**Effect of Dlg1 knockout on cilia-targeted BioID2 proximity labelling in mouse IMCD3 kidney cells**

DLG1 is a PDZ-domain scaffold of the Scribble polarity complex, and its loss in mouse kidney is linked to longer cilia and cysts. Mouse IMCD3 collecting duct cells expressing BioID2 fused to a cilium-targeting NPHP3 fragment were compared with a CRISPR/Cas9 Dlg1 knockout clone of the same line. After serum withdrawal to induce cilia and overnight biotin labelling, biotinylated proteins were captured on streptavidin and quantified by label-free mass spectrometry.

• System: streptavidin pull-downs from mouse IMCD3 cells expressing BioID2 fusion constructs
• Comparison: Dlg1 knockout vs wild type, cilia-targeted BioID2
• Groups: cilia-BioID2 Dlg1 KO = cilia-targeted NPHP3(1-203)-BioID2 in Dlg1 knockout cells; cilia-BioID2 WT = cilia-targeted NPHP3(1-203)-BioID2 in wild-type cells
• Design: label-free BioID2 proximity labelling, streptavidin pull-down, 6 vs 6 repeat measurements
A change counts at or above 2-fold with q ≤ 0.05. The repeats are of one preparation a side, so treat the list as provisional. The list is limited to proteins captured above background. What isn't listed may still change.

Of 1500 proteins tested, none was higher and 47 lower in “cilia-BioID2 Dlg1 KO” than in “cilia-BioID2 WT”.

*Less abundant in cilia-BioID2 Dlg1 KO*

| Gene | Protein id | Description | Factor | Same direction in |
| --- | --- | --- | --- | --- |
| Dlg1 | Q811D0 | Disks large homolog 1 | 6.8x | 4/5 |
| Traf3ip1 | Q149C2 | TRAF3-interacting protein 1 | 4.8x | 6/6 |
| Lca5 | Q80ST9 | Lebercilin | 4.7x | 6/6 |
| Ccdc198 | Q9CPZ1 | Factor associated with metabolism and energy | 4.3x | 6/6 |
| Sipa1l3 | G3X9J0 | Signal-induced proliferation-associated 1-like protein 3 | 3.8x | 6/6 |
| Usp53 | P15975 | Ubiquitin carboxyl-terminal hydrolase 53 | 3.6x | 6/6 |
| Pcm1 | Q9R0L6 | Pericentriolar material 1 protein | 3.6x | 6/6 |
| Erbin | Q80TH2 | Erbin | 3.5x | 6/6 |
| Fam171a2 | A2A699 | Protein FAM171A2 | 3.4x | 6/6 |
| Cobl | Q5NBX1 | Protein cordon-bleu | 3x | 6/6 |
| Ckap2 | Q3V1H1 | Cytoskeleton-associated protein 2 | 3x | 5/5 |
| Axin1 | O35625 | Axin-1 | 3x | 5/5 |
| Ift43 | Q9DA69 | Intraflagellar transport protein 43 homolog | 3x | 6/6 |
| Patj | Q63ZW7 | InaD-like protein | 2.9x | 6/6 |
| Pard3 | Q99NH2 | Partitioning defective 3 homolog | 2.9x | 6/6 |
| N4bp3 | Q8C7U1 | NEDD4-binding protein 3 | 2.8x | 6/6 |
| Pola2 | P33611 | DNA polymerase alpha subunit B | 2.8x | 6/6 |
| Tjp3 | Q9QXY1 | Tight junction protein ZO-3 | 2.7x | 6/6 |
| Afdn | Q9QZQ1 | Afadin | 2.6x | 6/6 |
| Plekha7 | Q3UIL6 | Pleckstrin homology domain-containing family A member 7 | 2.6x | 6/6 |
| Spry1 | Q9QXV9 | Protein sprouty homolog 1 | 2.5x | 5/5 |
| Cfap36 | Q8C6E0 | Cilia- and flagella-associated protein 36 | 2.5x | 4/4 |
| Ppp1r13b | Q62415 | Apoptosis-stimulating of p53 protein 1 | 2.5x | 3/3 |
| Nfx1 | B1AY10 | Transcriptional repressor NF-X1 | 2.5x | 4/4 |
| Washc2 | Q6PGL7 | WASH complex subunit 2 | 2.5x | 6/6 |
| Ccdc85c | E9Q6B2 | Coiled-coil domain-containing protein 85C | 2.5x | 5/5 |
| Lnpep | Q8C129 | Leucyl-cystinyl aminopeptidase | 2.4x | 6/6 |
| Ckap2l | Q7TS74 | Cytoskeleton-associated protein 2-like | 2.4x | 6/6 |
| Scrib | Q80U72 | Protein scribble homolog | 2.3x | 6/6 |
| Farp2 | Q91VS8 | FERM, ARHGEF and pleckstrin domain-containing protein 2 | 2.3x | 3/3 |
| Magi3 | Q9EQJ9 | Membrane-associated guanylate kinase, WW and PDZ domain-containing protein 3 | 2.3x | 6/6 |
| Iqce | Q6PCQ0 | IQ domain-containing protein E | 2.2x | 6/6 |
| Arhgap29 | Q8CGF1 | Rho GTPase-activating protein 29 | 2.2x | 6/6 |
| Gpbp1 | Q6NXH3 | Vasculin | 2.2x | 2/2 |
| Lrrc1 | Q80VQ1 | Leucine-rich repeat-containing protein 1 | 2.2x | 5/5 |
| Pkp3 | Q9QY23 | Plakophilin-3 | 2.2x | 6/6 |
| Tmem237 | Q3V0J1 | Transmembrane protein 237 | 2.2x | 6/6 |
| Ppl | Q9R269 | Periplakin | 2.2x | 6/6 |
| Ddx3x/D1Pas1 | Q62167 | ATP-dependent RNA helicase DDX3X | 2.2x | 6/6 |
| Dvl2 | Q60838 | Segment polarity protein dishevelled homolog DVL-2 | 2.1x | 6/6 |
| Ptpn13 | Q64512 | Tyrosine-protein phosphatase non-receptor type 13 | 2.1x | 6/6 |
| Spice1 | Q8C804 | Spindle and centriole-associated protein 1 | 2.1x | 6/6 |
| Ccdc88a | Q5SNZ0 | Girdin | 2.1x | 6/6 |
| Efcab7 | Q8VDY4 | EF-hand calcium-binding domain-containing protein 7 | 2x | 6/6 |
| Csnk1e | Q9JMK2 | Casein kinase I isoform epsilon | 2x | 5/5 |

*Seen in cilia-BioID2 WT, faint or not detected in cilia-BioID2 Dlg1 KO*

| Gene | Accession | Name | Replicates detected |
| --- | --- | --- | --- |
| Ccdc66 | Q6NS45 | Coiled-coil domain-containing protein 66 | 6/6 |
| Magi1 | Q6RHR9 | Membrane-associated guanylate kinase, WW and PDZ domain-containing protein 1 | 5/6 |

DLG1 itself is the most reduced protein, as expected for the knockout. Ciliary proteins such as TRAF3IP1 (IFT54), lebercilin, IFT43, CFAP36 and PCM1 are lower, together with several DLG1-linked polarity and junction proteins including SCRIB, ERBIN, PARD3, PATJ, ZO-3, afadin and MAGI1, while the strongest bait-proximal hits such as UNC119 and IQCE are not among the reduced proteins. The knockout is a single clone compared with its parental line, and replicates are technical, so clone-specific effects cannot be excluded.